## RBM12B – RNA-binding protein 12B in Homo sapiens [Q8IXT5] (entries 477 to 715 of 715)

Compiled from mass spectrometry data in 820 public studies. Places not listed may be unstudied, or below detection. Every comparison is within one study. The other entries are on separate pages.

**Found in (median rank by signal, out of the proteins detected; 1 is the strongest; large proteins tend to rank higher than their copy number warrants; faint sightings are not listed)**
* blood outgrowth endothelial cells: #4100 of 8300 (1 study)
* BT40 cells: #3100 of 4600 (1 study)
* N/TERT keratinocytes: #3100 of 4700 (1 study)
* myotubes: #3100 of 4800 (1 study)
* IGROV1 cells: #3300 of 5200 (1 study)
* SNU-387 cells: #3600 of 6300 (2 studies, 2900 to 4400)
* endothelial colony forming cells: #4200 of 8300 (1 study)
* cholangiocytes: #4000 of 7500 (1 study)
* colorectal tumor: #4200 of 8000 (2 studies, 3100 to 5200)
* pelvis: #3500 of 5400 (1 study)
* exocrine pancreas: #3900 of 6700 (1 study)
* liver endothelial cells: #4400 of 8400 (1 study)
* umbilical vein endothelial cells: #3600 of 5900 (3 studies, 3000 to 4000)
* SK-N-BE(2)-C cells: #3300 of 4700 (1 study)
* lung tumor: #4000 of 6800 (2 studies, 3700 to 4200)
* skeletal muscle: #3500 of 5100 (1 study)
* luminal progenitor cells: #3700 of 5800 (1 study)
* AGS cells: #3900 of 6500 (2 studies, 3500 to 4400)
* pancreatic stroma: #3600 of 5300 (1 study)
* SK-BR-3 cells: #3700 of 5600 (1 study)
* vertebra: #3800 of 5700 (1 study)
* MD55A3 cells: #4400 of 7700 (1 study)
* intestinal organoid monolayers (Homo sapiens with microbial community): #4200 of 6300 (1 study)
* patient-derived tumoroids: #4400 of 6600 (1 study)
* enteroids: #4300 of 6300 (1 study)
* head and neck squamous cell carcinoma tumor: #5200 of 9200 (1 study)
* prefrontal cortex: #5100 of 8500 (1 study)
* jejunal enterocytes: #4300 of 6200 (1 study)
* jejunal enteroids: #4600 of 6700 (1 study)
* fibroblasts (Homo sapiens with human cytomegalovirus): #4600 of 6600 (1 study)
* cultured breast cell line: #4800 of 6900 (1 study)

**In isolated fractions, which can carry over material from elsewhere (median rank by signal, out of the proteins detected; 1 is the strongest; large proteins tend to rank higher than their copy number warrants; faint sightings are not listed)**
* H1299 cells, nuclear inclusions: #120 of 3300 (1 study)
* cerebral cortex, sarkosyl-insoluble fraction: #140 of 1800 (1 study)
* HAP1 cells, nucleus: #200 of 2400 (1 study)
* NCI-H358 tumoroids, extracellular matrix extract: #220 of 2500 (1 study)
* HEK293 cells, chromatin: #360 of 4500 (1 study)
* HEK293T cells, FUS droplets: #270 of 2400 (1 study)
* U2OS cells, microtubule-enriched residue: #300 of 2800 (1 study)
* U2OS cells, chromatin: #420 of 3600 (2 studies, 400 to 430)
* RPE1 cells, chromatin: #550 of 4600 (1 study)
* Huh7 cells, nucleus: #530 of 4200 (1 study)
* NCI-H358 cells in decellularized lung scaffold, extracellular matrix extract (Homo sapiens with Rattus norvegicus): #480 of 3000 (1 study)
* HEK293 cells, Sarkosyl-soluble fraction: #560 of 3300 (1 study)
* HEK293F cells, nucleus: #810 of 5100 (1 study)
* HCT116 cells, nucleus: #710 of 3700 (2 studies, 630 to 800)
* foreskin fibroblasts, nucleus: #880 of 4500 (1 study)
* KBM-7 cells, chromatin: #820 of 3200 (1 study)
* angular gyrus, sarkosyl-insoluble fraction: #1300 of 7500 (1 study)
* IMR-90 cells, insoluble fraction: #1300 of 7300 (1 study)
* naive pluripotent stem cells, chromatin: #1100 of 5600 (1 study)
* HEK293T cells, microsomes: #1300 of 6400 (1 study)
* K562 cells, NP-40-soluble fraction: #1500 of 5400 (1 study)
* fibroblasts, nucleus (Homo sapiens with Murine respirovirus): #1800 of 6600 (1 study)
* fibroblasts, nucleus: #1900 of 6600 (1 study)
* engineered vascular tissue, ECM-enriched extract (guanidine): #2100 of 7800 (1 study)

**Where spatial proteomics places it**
* nucleus: U2OS cells, NCI-H1568 cells, NCI-H1975 cells, NCI-H2009 cells, NCI-H727 cells, Flp-In 293 cells, HEK293 cells, SGBS preadipocytes, iNeurons, CFBE41o- cells
* nucleus, including speckles: HCC827 cells, MCF7 cells, NCI-H322 cells, U251 cells

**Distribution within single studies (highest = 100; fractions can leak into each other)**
* RKO cells 100, induced pluripotent stem cells 68, HT-29 cells 38
* HEL92.1.7 cells 100, KG-1a cells 83, ME-1 cells 76, SET-2 cells 75, down to PLB-985 cells 39
* A375 cells 100, RPMI-7951 cells 72, G-361 cells 54, SK-MEL-1 cells 53, down to SK-MEL-3 cells 43
* induced pluripotent stem cells 100, iPSC-derived endothelial cells 27, HUVEC 22
* HCT116 cells 100, U2OS cells 77, HEK293T cells 72, RPE1 cells 57
* SNU-182 cells 100, HuH-1 cells 78, HLF cells 74, HLE cells 62, down to SNU-387 cells 30
* SK-MEL-2 cells 100, K562 cells 91, NCI-H2030 cells 70, LPS141 cells 69, down to NCI-H1975 cells 47
* HPAC cells 100, Panc 10.05 cells 98, AsPC-1 cells 55, PANC-1 cells 54, down to MIA PaCa-2 cells 42
* SNU-182 cells 100, HuH-1 cells 79, HLF cells 73, HLE cells 62, down to SNU-387 cells 29
* ES-2 cells 100, NIH:OVCAR-3 cells 83, A2780 cells 78, KURAMOCHI cells 76, down to IGROV1 cells 39
* fractions of neural stem cells: nucleus 100, whole 24, cytosol 21
* K562 cells 100, MOLM-16 cells 63, NOMO-1 cells 49
* BT-549 cells 100, MDA-MB-231 cells 81, MCF10A cells 12

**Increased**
* human A375 melanoma cells | riboflavin-deficient vs 1 µM riboflavin medium, 144 h | 2x (n=5)
* human A549 lung carcinoma cells | PRDX6 knockdown vs control siRNA, both with 4 Gy ionizing radiation | 2.2x (n=3)
* surgically resected breast tissue from patients with triple-negative breast cancer | triple-negative breast tumor vs matched adjacent non-tumor tissue | 1.6x (n=9)
* human BT-549 breast cancer cells vs human MCF-10A breast epithelial cells | BT-549 triple-negative breast cancer cells vs non-tumorigenic MCF-10A cells | 7.5x (n=9)
* human cerebral organoids derived from stem cells | day 25 vs day 0 of differentiation | 1.4x (n=4)
* laser-microdissected epithelial cells from human fallopian tube lesions and high-grade serous carcinoma | invasive carcinoma vs FOXJ1-negative epithelium | 1.8x (n=6)
* human HCCLM3 hepatocellular carcinoma cells | TGFB1 (10 ng/mL, 48 h) vs untreated | 1.9x (n=3)
* human HEK293 cells | MRPS27 knockout vs wild type | 1.7x (n=4)
* human HMC3 microglial cells | narciclasine (24 h) vs DMSO | 1.5x (n=3)
* human iPSC-derived NGN2-induced glial-free excitatory neurons (igNeurons) differentiated from iPSCs | 9 days of differentiation vs undifferentiated iPSCs | 2x (n=3)
* human induced pluripotent stem cells 201B7 vs human dermal fibroblasts HDF1388 in culture | iPSC 201B7 vs parental dermal fibroblasts | 2.6x (n=3)
* human iPSC-derived cardiomyocytes | day 60 vs day 5 of maturation, wild type | 2.8x (n=3)
* human KOLF2.1J iPSCs differentiated into neurons in culture | day 3 of neuronal differentiation vs undifferentiated iPSCs | 1.5x (n=5)
* human NGN3-inducible iPSC-derived neurons (NGN3m line) differentiated in culture | day 5 vs day 0 of doxycycline-induced NGN3 differentiation | 1.9x (n=3)
* human iPSC-derived (KOLF2.1J) neurons differentiated for 21 days | HSV-1 (MOI 1, 5 days) vs mock infection | 1.6x (n=3)
* human Ff-I01 iPSCs differentiated into hepatocyte-like cells in 2D culture | day 7 of differentiation vs day 0 iPSCs | 1.6x (n=3)
* human K029A melanoma cells | chronic BRAF-inhibitor resistant vs parental, both DMSO-treated | 1.9x (n=3)
* human K562 cells with SNORD91A gene inactivated | PMA vs untreated, in SNORD91A-inactivated cells | 1.6x (n=4)
* formalin-fixed paraffin-embedded liver tissue from patients with hepatocellular carcinoma | lymphocyte-rich hepatocellular carcinoma vs adjacent normal tissue | 4x (n=13)
* human LUHMES cells differentiated towards neurons in culture | day 15 of differentiation vs day 0, wild type | 1.6x (n=3)
* early-stage non-small cell lung cancer tumours | large cell neuroendocrine carcinoma vs adenocarcinoma | 1.3x (n=10)
* soluble nuclear fraction of human MB135 myoblasts with inducible PABPN1 Ala16 | doxycycline-induced expanded PABPN1 (Ala16) vs vehicle | 1.7x (n=3)
* human MCF-7 breast cancer cells FACS-sorted from 3D spheroids | co-culture with neural progenitor cells vs spheroids alone | 1.5x (n=4)
* human MDA-MB-231 breast cancer cells | NEDD4 siRNA knockdown vs control siRNA | 1.4x (n=3)
* human MDA-MB-231 breast cancer cells vs human MCF-10A breast epithelial cells | MDA-MB-231 triple-negative breast cancer cells vs non-tumorigenic MCF-10A cells | 6.2x (n=9)
* human MDA-MB-435 cells | CPYPP (10 µM, 24 h) vs untreated | 2.9x (n=2)
* 3D neural stem cell spheroids derived from human SBAD2 iPSCs by neural induction vs human SBAD2 induced pluripotent stem cells | day 21 neural stem cells vs day 0 iPSCs | 1.7x (n=5)
* human ReNcell neural stem cells differentiated into neurons | day 18 vs day 0 of neuronal induction, 3D culture | 1.3x (n=2)
* human SH-SY5Y neuroblastoma cells | retinoic acid then retinoic acid plus TPA in 10% FBS for 6 days vs undifferentiated | 1.5x (n=3)
* human SW620 colorectal cancer cells | oxaliplatin vs untreated, both with scramble siRNA | 13x (n=3)
* human SW620 colorectal cancer cells | oxaliplatin vs untreated, both with OGT knockdown | 15x (n=3)
* human WaGa Merkel cell carcinoma cells | TA shRNA knockdown vs wild type (10 days) | 2.1x (n=3)

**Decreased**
* human 22Rv1 prostate cancer cells vs human RWPE-1 benign prostate epithelial cells | 22Rv1 prostate cancer cells vs benign RWPE-1 cells, both in MEM | 1.9x (n=3)
* chromatin fraction of human BLaER1 cells | 24 h after induction vs uninduced, both DMSO vehicle | 1.8x (n=3)
* engineered cardiac microtissues from human embryonic stem cell-derived cardiomyocytes and fibroblasts | hESC-macrophage engraftment vs no macrophages, day 3 | 1.8x (n=7)
* human gingival fibroblasts cultured in vitro | HSV-1 infection 72 h vs 0 h | 1.5x (n=3)
* human HEK293T cells | cysteine-free medium vs complete medium (24 h) | 2.6x (n=4)
* human hTERT RPE-1 retinal pigment epithelial cells | ionizing radiation-induced senescence vs proliferating cells | 1.8x (n=4)
* human iPSC-derived endothelial cells vs human induced pluripotent stem cells | iPSC-derived endothelial cells (day 21) vs undifferentiated iPSCs | 2.7x (n=3)
* human KOLF2.1J iPSCs differentiated into neurons in culture | day 28 of neuronal differentiation vs undifferentiated iPSCs | 1.6x (n=5)
* human Ff-I01 iPSCs differentiated into hepatocyte-like cells in 2D culture | day 21 of differentiation vs day 0 iPSCs | 1.5x (n=3)
* NP-40-soluble proteins of human K562 cells | heat shock (0 h recovery) vs mock shock | 1.7x (n=3)
* NP-40-soluble proteins of human K562 cells | heat shock (1 h recovery) vs mock shock | 1.7x (n=3)
* NP-40-soluble proteins of human K562 cells | heat shock (2 h recovery) vs mock shock | 1.7x (n=3)
* NP-40-soluble proteins of human K562 cells | heat shock (3 h recovery) vs mock shock | 1.4x (n=3)
* lysosomes isolated by Lyso-IP from human K562 CRISPRi cells (total lysosomal extract) | MYLIP knockdown vs non-targeting control | 1.5x (n=3)
* lysosomes isolated by Lyso-IP from human K562 CRISPRi cells (total lysosomal extract) | ATP6V1E1 knockdown vs non-targeting control | 1.9x (n=3)
* human LNCaP prostate cancer cells vs human RWPE-1 benign prostate epithelial cells | LNCaP prostate cancer cells vs benign RWPE-1 cells, both in MEM | 2.5x (n=3)
* laser-microdissected cells from FFPE lymph node tissue of a patient with composite lymphoma | classical Hodgkin lymphoma cells vs small lymphocytic lymphoma cells | 2.7x (n=4, technical repeats)
* human MDA-MB-231 breast cancer cells | palbociclib (7 days) vs DMSO, in serum-containing medium | 1.5x (n=2)
* human MDA-MB-231 breast cancer cells | palbociclib (7 days) vs DMSO, serum-free medium for the last 24 h | 1.6x (n=3)
* primary human myotubes differentiated in culture from skeletal muscle myoblasts in serum-free medium | IGF1 supplementation vs none, day 10 of differentiation | 1.7x (n=4)
* pancreatic cells differentiated in vitro from human embryonic stem cell line HUES8 | day 59 duct-like organoids vs day 13 pancreatic progenitors | 1.4x (n=3)
* human PC3 prostate cancer cells vs human RWPE-1 benign prostate epithelial cells | PC3 prostate cancer cells vs benign RWPE-1 cells, both in MEM | 1.5x (n=3)
* human RD embryonal rhabdomyosarcoma cells | STAU1 knockdown vs control | 1.7x (n=3)
* human SKOV3-IP1 ovarian cancer cells | 500 nM decitabine vs untreated | 1.5x (n=3)
* human SUM159 breast cancer cells | MZ1-resistant vs parental | 1.8x (n=4)
* human WERI-RB1 retinoblastoma cells | etoposide-resistant WERI-ETOR vs parental WERI-RB1 | quantified only in WERI-RB1 (n=5)

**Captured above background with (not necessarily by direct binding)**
* immunoprecipitates from cultured human cells | XRN1 pull-down vs GFP pull-down, mock-infected | quantified only in XRN1 mock (n=2)
* BioID streptavidin pull-downs of BirA*-ARGLU1 from human Flp-In T-REx 293 cells vs streptavidin pull-downs of BirA* control from human Flp-In T-REx 293 cells | BirA*-ARGLU1 pull-down vs BirA* alone, both vehicle-treated | quantified only in ARGLU1 vehicle (n=2)
* biotinylated DNA pull-downs from nuclear extracts of human glioblastoma stem cells | IQGAP3 promoter region 2 DNA pull-down vs control pull-down | 7.9x (n=2)
* chromatin immunoprecipitates from doxycycline-induced human H9-TCF7L1 embryonic stem cells | anti-FLAG (FLAG-TCF7L1) pull-down vs IgG control | quantified only in FLAG-TCF7L1 (n=3)
* anti-HA pull-downs from formaldehyde-crosslinked human HAP1 cells | SRBD1-HA pull-down vs parental cells without HA tag | 2.6x (n=4)
* anti-FLAG pull-downs from human HCT116 colon cancer cells | FLAG-MAPK1 pull-down vs empty vector pull-down | 5.1x (n=6)
* immunoprecipitates from human HCT116 colon carcinoma cells | anti-p62 immunoprecipitation vs IgG control, trisomy 13 cells with DMSO | quantified only in 13/3 p62 DMSO (n=4)
* anti-GFP pull-downs from human HCT116 cells | UTP4-GFP pull-down vs control | 2.4x (n=3)
* anti-GFP pull-downs from human HCT116 cells | RPS3A-GFP pull-down vs untagged control | 3.3x (n=3)
* anti-GFP pull-downs from human HCT116 cells | TSR1-GFP pull-down vs untagged control | 3.7x (n=3)
* streptavidin pull-downs from human HCT116 cells | RPN11-tag pull-down vs untagged wild-type control, both crosslinked | quantified only in RPN11 bait (n=2)
* pull-downs from the nuclear fraction of DSP-crosslinked human HEK293-F cells | anti-CCT3 IP vs mock IgG IP, nuclear fraction | quantified only in nucleus CCT3 (n=4)
* human 293T cells | organic solvent extraction followed by Ti4+-IMAC capture vs total cell lysate | 19x (n=3)
* anti-GFP chromatin pull-downs from human HEK293T cells with doxycycline-induced GFP-tagged protein | ZBTB7A-GFP pull-down vs GFP alone | quantified only in ZBTB7A-GFP (n=2)
* BioID streptavidin pull-downs from human HEK293T cells | TRMT112-BirA* pull-down vs BirA* alone | 2.8x (n=5)
* anti-GFP pull-downs from human HEK293T cells expressing EGFP-RBM10 vs anti-GFP pull-downs from human HEK293T cells expressing EGFP | EGFP-RBM10 pull-down vs EGFP alone, both untreated | quantified only in RBM10 untreated (n=3)
* NME1 pull-downs from human HEK293T cell lysate | oligo-pS94-NME1 bait vs pS94-NME1 bait | 2.4x (n=4, technical repeats)
* NME1 pull-downs from human HEK293T cell lysate | oligo-pS94-NME1 bait vs unphosphorylated NME1 bait | 2.5x (n=4, technical repeats)
* native mononucleosome chromatin immunoprecipitates from human HEK293T cells | VPS72 antibody IP vs GFP antibody IP | 7.5x (n=2)
* anti-HA pull-downs from human HepG2-NTCP cells transfected with empty vector or HA-tagged hepatitis B virus core protein | HBc-HA pull-down vs empty vector control pull-down | quantified only in HBc-HA (n=3)
* immunoprecipitates from human induced pluripotent stem cells | anti-FUS IP vs anti-Flag control IP, wild-type, RNase-treated lysate | quantified only in WT RNase FUS IP (n=3)
* immunoprecipitates from human induced pluripotent stem cells | anti-G9a pull-down vs control IgG pull-down | quantified only in G9a IP (n=3, technical repeats)
* anti-immunoprecipitates from human iPSC-derived striatal neurons | anti-HTT antibody pull-down vs anti-GFP antibody pull-down | 2x (n=12)
* immunoprecipitates from human Kasumi-1 acute myeloid leukemia cells | anti-USP15 IP vs IgG IP, both after mitomycin C | 21x (n=4)
* RIME pull-downs from human MCF7 cells | anti-ER pull-down vs rabbit IgG, both DMSO-treated | 3.6x (n=4)
* RIME pull-downs from human MCF7 cells | anti-ER pull-down vs rabbit IgG, both Nutlin-treated | 2.8x (n=4)
* anti-GFP pull-downs from human MDA-MB-231 cells expressing SRSF7-GFP vs anti-GFP pull-downs from human MDA-MB-231 cells expressing GFP | SRSF7-GFP pull-down vs GFP alone, both with DMSO-free untreated cells | 12x (n=4)
* immunoprecipitates from human MV4-11 acute myeloid leukemia cells | anti-USP15 IP vs IgG IP, both after mitomycin C | 15x (n=3)
* XO44 probe pull-downs from human MV4-11 cells | 1 µM XO44 probe vs no probe (DMSO only) | quantified only in Probe only (n=2)
* BioID proximity-labelled proteins from human T-REx HEK293 cells | NS5 BioID vs negative control | 6.4x (n=4)
* streptavidin pull-downs from human embryonic stem cell-derived ventricular cardiomyocytes | ZNF436-TurboID pull-down vs GFP control pull-down, both with biotin | 7.6x (n=2)

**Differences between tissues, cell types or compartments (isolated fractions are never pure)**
* Homo sapiens | primary adipocytes vs stromal vascular fraction | 3x lower (n=7)
* Homo sapiens CD4+ T cells | nucleus vs cytosol, resting cells | 6.7x higher (n=3)
* cortical brain tissue of healthy adult humans | isolated cerebral vessels vs bulk cortical tissue | 4.5x higher (n=4)
* Homo sapiens cultured cells | nucleus vs cytoplasm in mock-infected cells | 94x higher (n=4)
* laser-capture microdissected formalin-fixed lung tissue from humans | fibroblastic foci vs IPF alveoli | 2.6x higher (n=12)
* Homo sapiens | foreskin fibroblasts vs H9 embryonic stem cells | 1.4x lower (n=3)
* Homo sapiens | foreskin fibroblasts vs HS980 embryonic stem cells | 1.7x lower (n=3)
* Homo sapiens foreskin fibroblasts | nuclear vs cytoplasmic fraction, mock-infected | 14x higher (n=3)
* Homo sapiens | HCT116 vs HCT15 cells, both with BSA vehicle | 2x higher (n=6)
* Homo sapiens HEK293F cells | nuclear fraction vs cytoplasmic fraction | quantified only in nucleus input (n=4)
* Homo sapiens | HT-29 cells vs iPSCs | 1.8x lower (n=3)
* Homo sapiens | HUVECs vs iPSCs | 3.5x lower (n=3)
* Homo sapiens iPSC-derived cortical neurons | neurites vs somata, wild-type ZNF804A | 3.1x lower (n=5)
* sorted cells of the IDH1-mutant astrocytoma-derived line LGG275 after growth factor withdrawal | CD44-negative GLAST-negative oligodendrocyte-like cells vs CD44-positive GLAST-positive astrocyte-like cells | 1.5x higher (n=3)
* Homo sapiens | liver sinusoidal endothelial cells vs hepatocytes | 3.4x higher (n=3)
* human neural stem cells | nucleus vs whole cell input | 3.9x higher (n=4)
* human neural stem cells | nucleus vs cytosol | 4.8x higher (n=4)
* Homo sapiens | RKO cells vs iPSCs | 1.4x higher (n=3)

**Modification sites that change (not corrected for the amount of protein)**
* K389 acetylation (Q8IXT5): human HAP1 cells | HDAC3 knockout with catalytically inactive HDAC3 vs wild type | 1.4x higher (n=3)
* S105 phosphorylation (Q8IXT5): human 59M ovarian cancer cells | CT45 siRNA vs control siRNA, untreated | 1.7x lower (n=4)
* S105 phosphorylation (Q8IXT5): human 59M ovarian cancer cells | CT45 siRNA vs control siRNA, carboplatin | 2.6x lower (n=4)
* S250 phosphorylation (Q8IXT5): human OVCAR5 ovarian cancer cells | cisplatin for 24 h vs untreated, V5-CT45 cells | 2.9x higher (n=4)
* S250 phosphorylation (Q8IXT5): human SW837 colorectal cancer cells | MRTX1257 (72 h) vs DMSO | 1.8x higher (n=4)
* S254 phosphorylation (Q8IXT5): human MIA PaCa-2 pancreatic cancer cells | MRTX1257 (24 h) vs DMSO | 1.4x higher (n=4)
* S254 phosphorylation (Q8IXT5): human MM.1S multiple myeloma cells | 18 nM carfilzomib (24 h) vs DMSO | 9.8x higher (n=3)
* S254 phosphorylation (Q8IXT5): human OVCAR5 ovarian cancer cells | cisplatin for 24 h vs untreated, V5-CT45 cells | 2.9x higher (n=4)
* S278 phosphorylation (Q8IXT5): human MIA PaCa-2 pancreatic cancer cells | MRTX1257 (24 h) vs DMSO | 1.3x higher (n=4)
* S278 phosphorylation (Q8IXT5): human ML-1 cells | 10% serum (10 min) vs untreated | 1.5x lower (n=4)
* S278 and/or S280 phosphorylation (Q8IXT5): differentiated human SGBS adipocytes at day 12 | 2 µM rosiglitazone vs solvent control | 2.5x lower (n=4)
* S280 phosphorylation (Q8IXT5): human MIA PaCa-2 pancreatic cancer cells | MRTX1257 (24 h) vs DMSO | 1.3x higher (n=4)
* S280 phosphorylation (Q8IXT5): human ML-1 cells | 10% serum (10 min) vs untreated | 1.5x lower (n=4)
* S280 phosphorylation (Q8IXT5): human MM.1S multiple myeloma cells | z-VAD-FMK added to carfilzomib vs carfilzomib alone | 3x lower (n=3)
* S280 phosphorylation (Q8IXT5): human RPE1 epithelial cells | DYRK1B-SFB overexpression (doxycycline, 36 h) vs DYRK1B control line | 1.7x higher (n=2)
* S280 phosphorylation (Q8IXT5): human RPE-1 retinal pigment epithelial cells | DYRK1A(WT)-SFB overexpression vs parental | 1.3x higher (n=4)
* S280 phosphorylation (Q8IXT5): human RPE-1 retinal pigment epithelial cells | kinase-dead DYRK1A(K188R)-SFB vs wild-type DYRK1A-SFB overexpression | 1.3x lower (n=4)
* S377 phosphorylation (Q8IXT5): human MIA PaCa-2 pancreatic cancer cells | MRTX1257 (24 h) vs DMSO | 1.6x higher (n=4)
* S377 phosphorylation (Q8IXT5): human pluripotent stem cells differentiating into cerebral organoids | 8 days vs 0 min of differentiation | 1.6x higher (n=4)
* S396 phosphorylation (Q8IXT5): human PANC-1 pancreatic carcinoma cells | vvDD-IL2 vaccinia virus infection vs mock | 2.7x higher (n=4)
* S499 phosphorylation (Q8IXT5): human HCT116 cells | Salmonella infection (2 h) vs uninfected | 1.9x higher (n=3)
* S501 phosphorylation (Q8IXT5): human HCT116 cells | Salmonella infection (30 min) vs uninfected | 1.5x higher (n=3)
* S501 phosphorylation (Q8IXT5): human HCT116 cells | Salmonella infection (2 h) vs uninfected | 1.8x higher (n=3)
* S562 phosphorylation (Q8IXT5): human pluripotent stem cells differentiating into cerebral organoids | 4 days vs 0 min of differentiation | 1.9x higher (n=4)
* S562 phosphorylation (Q8IXT5): human pluripotent stem cells differentiating into cerebral organoids | 8 days vs 0 min of differentiation | 1.8x higher (n=4)
* S562 phosphorylation (Q8IXT5): human U251 glioblastoma cells | 10 µM L41 (72 h) vs untreated | 1.6x lower (n=4)
* S575 phosphorylation (Q8IXT5): human pluripotent stem cells differentiating into cerebral organoids | 4 days vs 0 min of differentiation | 1.3x higher (n=4)
* S575 phosphorylation (Q8IXT5): human pluripotent stem cells differentiating into cerebral organoids | 8 days vs 0 min of differentiation | 1.5x higher (n=4)
* S591 phosphorylation (Q8IXT5): human 5637 bladder cancer cells | hypoxia and glucose deprivation vs normoxia and glucose-replete | 1.8x higher (n=3)
* S591 phosphorylation (Q8IXT5): human DLD-1 cells | 10% serum (10 min) vs untreated | 1.8x higher (n=4)
* S591 phosphorylation (Q8IXT5): human OVCAR-8 ovarian cancer cells | brigatinib (2.5 µM, 24 h) vs untreated | 1.4x lower (n=3)
* S591 phosphorylation (Q8IXT5): human pluripotent stem cells differentiating into cerebral organoids | 4 days vs 0 min of differentiation | 1.4x higher (n=4)
* S591 phosphorylation (Q8IXT5): human pluripotent stem cells differentiating into cerebral organoids | 8 days vs 0 min of differentiation | 1.6x higher (n=4)
* S638 phosphorylation (Q8IXT5): human 5637 bladder cancer cells | hypoxia and glucose deprivation vs normoxia and glucose-replete | 1.5x higher (n=3)
* S638 phosphorylation (Q8IXT5): human 59M ovarian cancer cells | CT45 siRNA vs control siRNA, untreated | 2.2x lower (n=4)
* S638 phosphorylation (Q8IXT5): human MM.1S multiple myeloma cells | z-VAD-FMK added to carfilzomib vs carfilzomib alone | 1.7x lower (n=3)
* S638 phosphorylation (Q8IXT5): human OVCAR5 ovarian cancer cells | cisplatin for 24 h vs untreated, V5-CT45 cells | 2.1x higher (n=4)
* S638 phosphorylation (Q8IXT5): human retinal pigment epithelial cells | okadaic acid vs untreated | 1.3x lower (n=3)
* S638 phosphorylation (Q8IXT5): differentiated human SGBS adipocytes at day 12 | 2 µM rosiglitazone vs solvent control | 2.8x higher (n=4)
* S638 phosphorylation (Q8IXT5): differentiated human SGBS adipocytes at day 12 vs human SGBS preadipocytes | differentiated adipocytes (solvent) vs preadipocytes | 6.5x lower (n=4)
* S638 phosphorylation (Q8IXT5): human pluripotent stem cells differentiating into cerebral organoids | 8 days vs 0 min of differentiation | 1.5x higher (n=4)
* S638 phosphorylation (Q8IXT5): human SW-480 colorectal adenocarcinoma cells | LB-100 (4 µM, 12 h) vs untreated | 1.5x lower (n=4)
* S710 phosphorylation (Q8IXT5): human 5637 bladder cancer cells | hypoxia and glucose deprivation vs normoxia and glucose-replete | 1.7x higher (n=3)
* S710 phosphorylation (Q8IXT5): human pluripotent stem cells differentiating into cerebral organoids | 8 days vs 0 min of differentiation | 1.4x higher (n=4)
* S710 phosphorylation (Q8IXT5): human SW-480 colorectal adenocarcinoma cells | LB-100 (4 µM, 12 h) vs untreated | 1.7x lower (n=4)
* S718 phosphorylation (Q8IXT5): human RPE-1 retinal pigment epithelial cells | DYRK1A(WT)-SFB overexpression vs parental | 1.4x higher (n=4)
* S718 phosphorylation (Q8IXT5): human RPE-1 retinal pigment epithelial cells | kinase-dead DYRK1A(K188R)-SFB vs wild-type DYRK1A-SFB overexpression | 1.5x lower (n=4)
* S798 phosphorylation (Q8IXT5): human pluripotent stem cells differentiating into cerebral organoids | 4 days vs 0 min of differentiation | 1.6x higher (n=4)
* S798 phosphorylation (Q8IXT5): human pluripotent stem cells differentiating into cerebral organoids | 8 days vs 0 min of differentiation | 1.7x higher (n=4)
* S839 phosphorylation (Q8IXT5): human Jurkat T cells | activation for 6 h vs unstimulated | 2.7x higher (n=3)
* S839 phosphorylation (Q8IXT5): human retinal pigment epithelial cells | USP7 inhibitor (4 h) vs untreated | 1.3x lower (n=2)
* S839 phosphorylation (Q8IXT5): human retinal pigment epithelial cells | okadaic acid vs untreated | 1.4x lower (n=3)
* S839 phosphorylation (Q8IXT5): human RPE1 epithelial cells | DYRK1B-SFB overexpression (doxycycline, 36 h) vs DYRK1B control line | 1.5x lower (n=2)
* S839 phosphorylation (Q8IXT5): differentiated human SGBS adipocytes at day 12 | 2 µM rosiglitazone vs solvent control | 3.2x higher (n=4)
* S839 phosphorylation (Q8IXT5): differentiated human SGBS adipocytes at day 12 vs human SGBS preadipocytes | differentiated adipocytes (solvent) vs preadipocytes | 2.6x lower (n=4)
* S839 phosphorylation (Q8IXT5): human pluripotent stem cells differentiating into cerebral organoids | 8 days vs 0 min of differentiation | 1.6x higher (n=4)
* S839 phosphorylation (Q8IXT5): human T24 bladder cancer cells | hypoxia and glucose deprivation vs normoxia and glucose-replete | 1.8x higher (n=3)
* S98 phosphorylation (Q8IXT5): human pluripotent stem cells differentiating into cerebral organoids | 8 days vs 0 min of differentiation | 1.5x higher (n=4)
* T100 phosphorylation (Q8IXT5): human 59M ovarian cancer cells | CT45 siRNA vs control siRNA, carboplatin | 2.1x lower (n=4)
* T100 phosphorylation (Q8IXT5): human pluripotent stem cells differentiating into cerebral organoids | 8 days vs 0 min of differentiation | 1.7x higher (n=4)
* T100 and/or S101 phosphorylation (Q8IXT5): human U251 glioblastoma cells | 10 µM ALGERNON (72 h) vs untreated | 1.8x lower (n=4)
* T640 phosphorylation (Q8IXT5): human SW-480 colorectal adenocarcinoma cells | LB-100 (4 µM, 12 h) vs untreated | 1.6x lower (n=4)